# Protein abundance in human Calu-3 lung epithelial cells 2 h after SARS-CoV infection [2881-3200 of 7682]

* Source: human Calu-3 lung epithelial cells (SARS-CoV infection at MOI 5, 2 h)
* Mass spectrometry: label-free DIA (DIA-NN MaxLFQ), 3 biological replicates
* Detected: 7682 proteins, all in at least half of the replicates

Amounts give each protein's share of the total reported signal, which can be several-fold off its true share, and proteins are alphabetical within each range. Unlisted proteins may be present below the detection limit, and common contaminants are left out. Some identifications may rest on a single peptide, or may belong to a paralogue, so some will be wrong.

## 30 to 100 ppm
ABCB6 (ATP-binding cassette sub-family B member 6) [Q9NP58]; ABLIM3 (Actin-binding LIM protein 3) [O94929]; ACP6 (Lysophosphatidic acid phosphatase type 6) [Q9NPH0]; ACSF3 (Malonate--CoA ligase ACSF3, mitochondrial) [Q4G176]; ACSL5 (Long-chain-fatty-acid--CoA ligase 5) [Q9ULC5]; ACSM4 (Acyl-coenzyme A synthetase ACSM4, mitochondrial) [P0C7M7]; ADAM17 (Disintegrin and metalloproteinase domain-containing protein 17) [P78536]; ADD3 (Gamma-adducin) [Q9UEY8]; ADO (2-aminoethanethiol dioxygenase) [Q96SZ5]; AGTRAP (Type-1 angiotensin II receptor-associated protein) [Q6RW13]; AHCTF1 (Protein ELYS) [Q8WYP5]; AHCYL2 (Adenosylhomocysteinase 3) [Q96HN2]; AK1 (Adenylate kinase isoenzyme 1) [P00568]; AKAP12 (A-kinase anchor protein 12) [Q02952]; ANKLE2 (Ankyrin repeat and LEM domain-containing protein 2) [Q86XL3]; APBA1 (Amyloid-beta A4 precursor protein-binding family A member 1) [Q02410]; APPL1 (DCC-interacting protein 13-alpha) [Q9UKG1]; AQR (RNA helicase aquarius) [O60306]; ARFGAP3 (ADP-ribosylation factor GTPase-activating protein 3) [Q9NP61]; ARFGEF1 (Brefeldin A-inhibited guanine nucleotide-exchange protein 1) [Q9Y6D6]; ARFGEF2 (Brefeldin A-inhibited guanine nucleotide-exchange protein 2) [Q9Y6D5]; ARHGAP27 (Rho GTPase-activating protein 27) [Q6ZUM4]; ARIH1 (E3 ubiquitin-protein ligase ARIH1) [Q9Y4X5].
ASB9 (Ankyrin repeat and SOCS box protein 9) [Q96DX5]; ASCC2 (Activating signal cointegrator 1 complex subunit 2) [Q9H1I8]; ATAD1 (Outer mitochondrial transmembrane helix translocase) [Q8NBU5]; ATP2B1 (Plasma membrane calcium-transporting ATPase 1) [P20020]; ATP6AP2 (Renin receptor) [O75787]; ATP6V0A2 (V-type proton ATPase 116 kDa subunit a 2) [Q9Y487]; ATP6V1C1 (V-type proton ATPase subunit C 1) [P21283]; ATP6V1H (V-type proton ATPase subunit H) [Q9UI12]; ATP9A (Probable phospholipid-transporting ATPase IIA) [O75110]; ATPAF1 (ATP synthase mitochondrial F1 complex assembly factor 1) [Q5TC12]; ATXN7L3B (Ataxin-7-like protein 3B) [Q96GX2]; BAZ1B (Tyrosine-protein kinase BAZ1B) [Q9UIG0]; BCKDK (Branched-chain alpha-ketoacid dehydrogenase kinase) [O14874]; BCR (Breakpoint cluster region protein) [P11274]; BPNT2 (Golgi-resident adenosine 3',5'-bisphosphate 3'-phosphatase) [Q9NX62]; BRD3 (Bromodomain-containing protein 3) [Q15059]; C11orf54 (Ester hydrolase C11orf54) [Q9H0W9]; C8orf33 (UPF0488 protein C8orf33) [Q9H7E9]; CASC3 (Protein CASC3) [O15234]; CASP10 (Caspase-10) [Q92851]; CASP6 (Caspase-6) [P55212]; CBR4 (3-oxoacyl-[acyl-carrier-protein] reductase) [Q8N4T8]; CC2D1A (Coiled-coil and C2 domain-containing protein 1A) [Q6P1N0].
CCDC80 (Coiled-coil domain-containing protein 80) [Q76M96]; CCDC86 (Coiled-coil domain-containing protein 86) [Q9H6F5]; CD276 (CD276 antigen) [Q5ZPR3]; CD81 (CD81 antigen) [P60033]; CDC73 (Parafibromin) [Q6P1J9]; CDKN2AIP (CDKN2A-interacting protein) [Q9NXV6]; CEACAM1 (Cell adhesion molecule CEACAM1) [P13688]; CGAS (Cyclic GMP-AMP synthase) [Q8N884]; CHCHD2 (Coiled-coil-helix-coiled-coil-helix domain-containing protein 2) [Q9Y6H1]; CHERP (Calcium homeostasis endoplasmic reticulum protein) [Q8IWX8]; CHMP2B (Charged multivesicular body protein 2b) [Q9UQN3]; CIAO1 (Probable cytosolic iron-sulfur protein assembly protein CIAO1) [O76071]; CIROP (Ciliated left-right organizer metallopeptidase) [A0A1B0GTW7]; CLCC1 (Chloride channel CLIC-like protein 1) [Q96S66]; CLDN1 (Claudin-1) [O95832]; CLIP1 (CAP-Gly domain-containing linker protein 1) [P30622]; CLPX (ATP-dependent clpX-like chaperone, mitochondrial) [O76031]; CNOT7 (CCR4-NOT transcription complex subunit 7) [Q9UIV1]; CTBP1 (C-terminal-binding protein 1) [Q13363]; CUL1 (Cullin-1) [Q13616]; CWC15 (Spliceosome-associated protein CWC15 homolog) [Q9P013]; DAXX (Death domain-associated protein 6) [Q9UER7]; DCDC2 (Doublecortin domain-containing protein 2) [Q9UHG0].
DDX19A (ATP-dependent RNA helicase DDX19A) [Q9NUU7]; DDX41 (Probable ATP-dependent RNA helicase DDX41) [Q9UJV9]; DHX30 (ATP-dependent RNA helicase DHX30) [Q7L2E3]; DNAJC19 (Mitochondrial import inner membrane translocase subunit TIM14) [Q96DA6]; DNAJC2 (DnaJ homolog subfamily C member 2) [Q99543]; DNMT1 (DNA (cytosine-5)-methyltransferase 1) [P26358]; DPP9 (Dipeptidyl peptidase 9) [Q86TI2]; EDC3 (Enhancer of mRNA-decapping protein 3) [Q96F86]; EDEM3 (ER degradation-enhancing alpha-mannosidase-like protein 3) [Q9BZQ6]; EEA1 (Early endosome antigen 1) [Q15075]; EFL1 (Elongation factor-like GTPase 1) [Q7Z2Z2]; EHBP1 (EH domain-binding protein 1) [Q8NDI1]; EIF2D (Eukaryotic translation initiation factor 2D) [P41214]; EIPR1 (EARP and GARP complex-interacting protein 1) [Q53HC9]; EMC7 (Endoplasmic reticulum membrane protein complex subunit 7) [Q9NPA0]; EPHA2 (Ephrin type-A receptor 2) [P29317]; EPN1 (Epsin-1) [Q9Y6I3]; EPS8L1 (Epidermal growth factor receptor kinase substrate 8-like protein 1) [Q8TE68]; ERGIC2 (Endoplasmic reticulum-Golgi intermediate compartment protein 2) [Q96RQ1]; EXOC3 (Exocyst complex component 3) [O60645]; EXOC8 (Exocyst complex component 8) [Q8IYI6]; EXOSC2 (Exosome complex component RRP4) [Q13868]; EXOSC4 (Exosome complex component RRP41) [Q9NPD3].
EXOSC7 (Exosome complex component RRP42) [Q15024]; FAM20B (Glycosaminoglycan xylosylkinase) [O75063]; FDXR (NADPH:adrenodoxin oxidoreductase, mitochondrial) [P22570]; FGD4 (FYVE, RhoGEF and PH domain-containing protein 4) [Q96M96]; FKBP5 (Peptidyl-prolyl cis-trans isomerase FKBP5) [Q13451]; FNTA (Protein farnesyltransferase/geranylgeranyltransferase type-1 subunit alpha) [P49354]; GAK (Cyclin-G-associated kinase) [O14976]; GATAD2B (Transcriptional repressor p66-beta) [Q8WXI9]; GFM2 (Ribosome-releasing factor 2, mitochondrial) [Q969S9]; GOLM2 (Protein GOLM2) [Q6P4E1]; GOPC (Golgi-associated PDZ and coiled-coil motif-containing protein) [Q9HD26]; GPC1 (Glypican-1) [P35052]; GPR107 (Protein GPR107) [Q5VW38]; GPR18 (N-arachidonyl glycine receptor) [Q14330]; GPT2 (Alanine aminotransferase 2) [Q8TD30]; GPX2 (Glutathione peroxidase 2) [P18283]; GRIPAP1 (GRIP1-associated protein 1) [Q4V328]; GSK3A (Glycogen synthase kinase-3 alpha) [P49840]; GSKIP (GSK3B-interacting protein) [Q9P0R6]; GTF2A1 (Transcription initiation factor IIA subunit 1) [P52655]; GTF2B (Transcription initiation factor IIB) [Q00403]; GTF3C3 (General transcription factor 3C polypeptide 3) [Q9Y5Q9]; GTF3C5 (General transcription factor 3C polypeptide 5) [Q9Y5Q8].
GTSF1 (Gametocyte-specific factor 1) [Q8WW33]; H1-4 (Histone H1.4) [P10412]; HARS2 (Histidine--tRNA ligase, mitochondrial) [P49590]; HAX1 (HCLS1-associated protein X-1) [O00165]; HGD (Homogentisate 1,2-dioxygenase) [Q93099]; HMBS (Porphobilinogen deaminase) [A0A1W2PNU5]; HNRNPLL (Heterogeneous nuclear ribonucleoprotein L-like) [Q8WVV9]; HSPA2 (Heat shock-related 70 kDa protein 2) [P54652]; HSPG2 (Basement membrane-specific heparan sulfate proteoglycan core protein) [P98160]; IBA57 (Iron-sulfur cluster assembly factor IBA57, mitochondrial) [Q5T440]; IMP4 (U3 small nucleolar ribonucleoprotein protein IMP4) [Q96G21]; IMPDH1 (Inosine-5'-monophosphate dehydrogenase 1) [P20839]; INPP1 (Inositol polyphosphate 1-phosphatase) [P49441]; ISG20 (Interferon-stimulated gene 20 kDa protein) [Q96AZ6]; ITFG1 (T-cell immunomodulatory protein) [Q8TB96]; ITGB6 (Integrin beta-6) [P18564]; ITGB8 (Integrin beta-8) [P26012]; ITPRID2 (Protein ITPRID2) [P28290]; JAK1 (Tyrosine-protein kinase JAK1) [P23458]; KIF2C (Kinesin-like protein KIF2C) [Q99661]; KMT2C (Histone-lysine N-methyltransferase 2C) [Q8NEZ4]; KNOP1 (Lysine-rich nucleolar protein 1) [Q1ED39]; KPNA3 (Importin subunit alpha-4) [O00505].
KRR1 (KRR1 small subunit processome component homolog) [Q13601]; LPCAT1 (Lysophosphatidylcholine acyltransferase 1) [Q8NF37]; LRPAP1 (Alpha-2-macroglobulin receptor-associated protein) [P30533]; LRRC40 (Leucine-rich repeat-containing protein 40) [Q9H9A6]; LY75 (Lymphocyte antigen 75) [O60449]; MAD1L1 (Mitotic spindle assembly checkpoint protein MAD1) [Q9Y6D9]; MAD2L1 (Mitotic spindle assembly checkpoint protein MAD2A) [Q13257]; MAP1S (Microtubule-associated protein 1S) [Q66K74]; MBD2 (Methyl-CpG-binding domain protein 2) [Q9UBB5]; MCAT (Malonyl-CoA-acyl carrier protein transacylase, mitochondrial) [Q8IVS2]; MEPCE (7SK snRNA methylphosphate capping enzyme) [Q7L2J0]; MIA3 (Transport and Golgi organization protein 1 homolog) [Q5JRA6]; MLKL (Mixed lineage kinase domain-like protein) [Q8NB16]; MMTAG2 (Multiple myeloma tumor-associated protein 2) [Q9BU76]; MORF4L2 (Mortality factor 4-like protein 2) [Q15014]; MPI (Mannose-6-phosphate isomerase) [P34949]; MRM1 (rRNA methyltransferase 1, mitochondrial) [Q6IN84]; MRPL20 (Large ribosomal subunit protein bL20m) [Q9BYC9]; MRPL28 (Large ribosomal subunit protein bL28m) [Q13084]; MRPL32 (Large ribosomal subunit protein bL32m) [Q9BYC8]; MRPL42 (Large ribosomal subunit protein mL42) [Q9Y6G3]; MRPL53 (Large ribosomal subunit protein mL53) [Q96EL3]; MRPS25 (Small ribosomal subunit protein mS25) [P82663].
MRPS30 (Large ribosomal subunit protein mL65) [Q9NP92]; MRPS35 (Small ribosomal subunit protein mS35) [P82673]; MSI2 (RNA-binding protein Musashi homolog 2) [Q96DH6]; MTCL1 (Microtubule cross-linking factor 1) [Q9Y4B5]; MTIF2 (Translation initiation factor IF-2, mitochondrial) [P46199]; MUC5AC (Mucin-5AC) [P98088]; MYEF2 (Myelin expression factor 2) [Q9P2K5]; NAGLU (Alpha-N-acetylglucosaminidase) [P54802]; NCAPH (Condensin complex subunit 2) [Q15003]; NCK2 (Cytoplasmic protein NCK2) [O43639]; NELFB (Negative elongation factor B) [Q8WX92]; NEMF (Ribosome quality control complex subunit NEMF) [O60524]; NFYC (Nuclear transcription factor Y subunit gamma) [Q13952]; NGDN (Neuroguidin) [Q8NEJ9]; NLE1 (Notchless protein homolog 1) [Q9NVX2]; NME2P1 (Putative nucleoside diphosphate kinase) [O60361]; NOP53 (Ribosome biogenesis protein NOP53) [Q9NZM5]; NT5C2 (Cytosolic purine 5'-nucleotidase) [P49902]; NTMT1 (N-terminal Xaa-Pro-Lys N-methyltransferase 1) [Q9BV86]; NUDT4 (Diphosphoinositol polyphosphate phosphohydrolase 2) [Q9NZJ9]; NUP85 (Nuclear pore complex protein Nup85) [Q9BW27]; ODR4 (Protein odr-4 homolog) [Q5SWX8]; OGDHL (2-oxoglutarate dehydrogenase-like, mitochondrial) [Q9ULD0].
ORMDL3 (ORM1-like protein 3) [Q8N138]; OSBPL9 (Oxysterol-binding protein-related protein 9) [Q96SU4]; PAPOLA (Poly(A) polymerase alpha) [P51003]; PATL1 (Protein PAT1 homolog 1) [Q86TB9]; PCBD2 (Pterin-4-alpha-carbinolamine dehydratase 2) [Q9H0N5]; PCM1 (Pericentriolar material 1 protein) [Q15154]; PDCD11 (Protein RRP5 homolog) [Q14690]; PDE6D (Retinal rod rhodopsin-sensitive cGMP 3',5'-cyclic phosphodiesterase subunit delta) [O43924]; PDLIM4 (PDZ and LIM domain protein 4) [P50479]; PEG10 (Retrotransposon-derived protein PEG10) [Q86TG7]; PEX11B (Peroxisomal membrane protein 11B) [O96011]; PFKM (ATP-dependent 6-phosphofructokinase, muscle type) [P08237]; PHLDA1 (Pleckstrin homology-like domain family A member 1) [Q8WV24]; PIK3C2A (Phosphatidylinositol 4-phosphate 3-kinase C2 domain-containing subunit alpha) [O00443]; PIK3C3 (Phosphatidylinositol 3-kinase catalytic subunit type 3) [Q8NEB9]; PLA2G4A (Cytosolic phospholipase A2) [P47712]; PLRG1 (Pleiotropic regulator 1) [O43660]; PMEPA1 (Protein TMEPAI) [Q969W9]; POGZ (Pogo transposable element with ZNF domain) [Q7Z3K3]; POLB (DNA polymerase beta) [P06746]; POLR2D (DNA-directed RNA polymerase II subunit RPB4) [O15514]; POLR2K (DNA-directed RNA polymerases I, II, and III subunit RPABC4) [P53803]; PPIE (Peptidyl-prolyl cis-trans isomerase E) [Q9UNP9].
PPP2R3A (Serine/threonine-protein phosphatase 2A regulatory subunit B'' subunit alpha) [Q06190]; PPP3R1 (Calcineurin subunit B type 1) [P63098]; PPP4R2 (Serine/threonine-protein phosphatase 4 regulatory subunit 2) [Q9NY27]; PPP6R1 (Serine/threonine-protein phosphatase 6 regulatory subunit 1) [Q9UPN7]; PQBP1 (Polyglutamine-binding protein 1) [O60828]; PTPN2 (Tyrosine-protein phosphatase non-receptor type 2) [P17706]; PTPRF (Receptor-type tyrosine-protein phosphatase F) [P10586]; PTPRK (Receptor-type tyrosine-protein phosphatase kappa) [Q15262]; PTRH2 (Peptidyl-tRNA hydrolase 2, mitochondrial) [Q9Y3E5]; PUM3 (Pumilio homolog 3) [Q15397]; PWP1 (Periodic tryptophan protein 1 homolog) [Q13610]; QPCTL (Glutaminyl-peptide cyclotransferase-like protein) [Q9NXS2]; QRICH1 (Transcriptional regulator QRICH1) [Q2TAL8]; RAB27A (Ras-related protein Rab-27A) [P51159]; RAB4A (Ras-related protein Rab-4A) [P20338]; RABL3 (Rab-like protein 3) [Q5HYI8]; RAI14 (Ankycorbin) [Q9P0K7]; RAMAC (RNA guanine-N7 methyltransferase activating subunit) [Q9BTL3]; RANBP3 (Ran-binding protein 3) [Q9H6Z4]; RBBP6 (E3 ubiquitin-protein ligase RBBP6) [Q7Z6E9]; RBM12B (RNA-binding protein 12B) [Q8IXT5]; RCL1 (RNA 3'-terminal phosphate cyclase-like protein) [Q9Y2P8]; RDH13 (Retinol dehydrogenase 13) [Q8NBN7].
REEP6 (Receptor expression-enhancing protein 6) [Q96HR9]; RHPN2 (Rhophilin-2) [Q8IUC4]; RIF1 (Telomere-associated protein RIF1) [Q5UIP0]; RIGI (Antiviral innate immune response receptor RIG-I) [O95786]; RNF13 (E3 ubiquitin-protein ligase RNF13) [O43567]; RNF40 (E3 ubiquitin-protein ligase BRE1B) [O75150]; ROCK1 (Rho-associated protein kinase 1) [Q13464]; RRP15 (RRP15-like protein) [Q9Y3B9]; RUFY1 (RUN and FYVE domain-containing protein 1) [Q96T51]; SAFB2 (Scaffold attachment factor B2) [Q14151]; SCAF4 (SR-related and CTD-associated factor 4) [O95104]; SCFD2 (Sec1 family domain-containing protein 2) [Q8WU76]; SCO2 (Protein SCO2 homolog, mitochondrial) [O43819]; SDCBP (Syntenin-1) [O00560]; SDHD (Succinate dehydrogenase [ubiquinone] cytochrome b small subunit, mitochondrial) [O14521]; SDSL (Serine dehydratase-like) [Q96GA7]; SEC11C (Signal peptidase complex catalytic subunit SEC11C) [Q9BY50]; SEC14L2 (SEC14-like protein 2) [O76054]; SEC61G (Protein transport protein Sec61 subunit gamma) [P60059]; SERINC1 (Serine incorporator 1) [Q9NRX5]; SFT2D3 (Vesicle transport protein SFT2C) [Q587I9]; SH2D4A (SH2 domain-containing protein 4A) [Q9H788]; SH3GLB2 (Endophilin-B2) [Q9NR46].
SH3PXD2B (SH3 and PX domain-containing protein 2B) [A1X283]; SH3RF1 (E3 ubiquitin-protein ligase SH3RF1) [Q7Z6J0]; SIL1 (Nucleotide exchange factor SIL1) [Q9H173]; SLC25A15 (Mitochondrial ornithine transporter 1) [Q9Y619]; SMARCA4 (SWI/SNF-related matrix-associated actin-dependent regulator of chromatin subfamily A member 4) [P51532]; SMC4 (Structural maintenance of chromosomes protein 4) [Q9NTJ3]; SNF8 (Vacuolar-sorting protein SNF8) [Q96H20]; SNRNP27 (U4/U6.U5 small nuclear ribonucleoprotein 27 kDa protein) [Q8WVK2]; SNRPC (U1 small nuclear ribonucleoprotein C) [P09234]; SORBS2 (Sorbin and SH3 domain-containing protein 2) [O94875]; SSU72 (RNA polymerase II subunit A C-terminal domain phosphatase SSU72) [Q9NP77]; STAG2 (Cohesin subunit SA-2) [Q8N3U4]; STAMBP (STAM-binding protein) [O95630]; STRN (Striatin) [O43815]; STRN4 (Striatin-4) [Q9NRL3]; STX4 (Syntaxin-4) [Q12846]; STXBP3 (Syntaxin-binding protein 3) [O00186]; SUPT6H (Transcription elongation factor SPT6) [Q7KZ85]; SYNRG (Synergin gamma) [Q9UMZ2]; TBC1D17 (TBC1 domain family member 17) [Q9HA65]; TEX10 (Testis-expressed protein 10) [Q9NXF1]; TIGAR (Fructose-2,6-bisphosphatase TIGAR) [Q9NQ88]; TIMM10 (Mitochondrial import inner membrane translocase subunit Tim10) [P62072].
TIMM17B (Mitochondrial import inner membrane translocase subunit Tim17-B) [O60830]; TJP3 (Tight junction protein ZO-3) [O95049]; TM9SF1 (Transmembrane 9 superfamily member 1) [O15321]; TMEM123 (Porimin) [Q8N131]; TMEM214 (Transmembrane protein 214) [Q6NUQ4]; TMEM230 (Transmembrane protein 230) [Q96A57]; TMLHE (Trimethyllysine dioxygenase, mitochondrial) [Q9NVH6]; TMT1B (Thiol S-methyltransferase TMT1B) [Q6UX53]; TNFRSF10B (Tumor necrosis factor receptor superfamily member 10B) [O14763]; TP53BP1 (TP53-binding protein 1) [Q12888]; TP53I11 (Tumor protein p53-inducible protein 11) [O14683]; TPBG (Trophoblast glycoprotein) [Q13641]; TPD52L1 (Tumor protein D53) [Q16890]; TPRKB (EKC/KEOPS complex subunit TPRKB) [Q9Y3C4]; TRADD (Tumor necrosis factor receptor type 1-associated DEATH domain protein) [Q15628]; TRAPPC4 (Trafficking protein particle complex subunit 4) [Q9Y296]; TRMT6 (tRNA (adenine(58)-N(1))-methyltransferase non-catalytic subunit TRM6) [Q9UJA5]; TRNT1 (CCA tRNA nucleotidyltransferase 1, mitochondrial) [Q96Q11]; TSEN34 (tRNA-splicing endonuclease subunit Sen34) [Q9BSV6]; TSPAN6 (Tetraspanin-6) [O43657]; TXLNG (Gamma-taxilin) [Q9NUQ3]; TXNDC9 (Thioredoxin domain-containing protein 9) [O14530]; TXNL4A (Thioredoxin-like protein 4A) [P83876].
UBAP2 (Ubiquitin-associated protein 2) [Q5T6F2]; UBE2A (Ubiquitin-conjugating enzyme E2 A) [P49459]; UBE2G2 (Ubiquitin-conjugating enzyme E2 G2) [P60604]; UBE2Q1 (Ubiquitin-conjugating enzyme E2 Q1) [Q7Z7E8]; UBQLN4 (Ubiquilin-4) [Q9NRR5]; UEVLD (Ubiquitin-conjugating enzyme E2 variant 3) [Q8IX04]; URM1 (Ubiquitin-related modifier 1) [Q9BTM9]; USP8 (Ubiquitin carboxyl-terminal hydrolase 8) [P40818]; UTP6 (U3 small nucleolar RNA-associated protein 6 homolog) [Q9NYH9]; VAMP7 (Vesicle-associated membrane protein 7) [P51809]; VIL1 (Villin-1) [P09327]; VPS36 (Vacuolar protein-sorting-associated protein 36) [Q86VN1]; VPS50 (Syndetin) [Q96JG6]; WDFY1 (WD repeat and FYVE domain-containing protein 1) [Q8IWB7]; WDR45B (WD repeat domain phosphoinositide-interacting protein 3) [Q5MNZ6]; WTAP (Pre-mRNA-splicing regulator WTAP) [Q15007]; WWTR1 (WW domain-containing transcription regulator protein 1) [Q9GZV5]; YIPF4 (Protein YIPF4) [Q9BSR8]; YIPF6 (Protein YIPF6) [Q96EC8]; ZMYND8 (MYND-type zinc finger-containing chromatin reader ZMYND8) [Q9ULU4]; ZNF622 (Cytoplasmic 60S subunit biogenesis factor ZNF622) [Q969S3].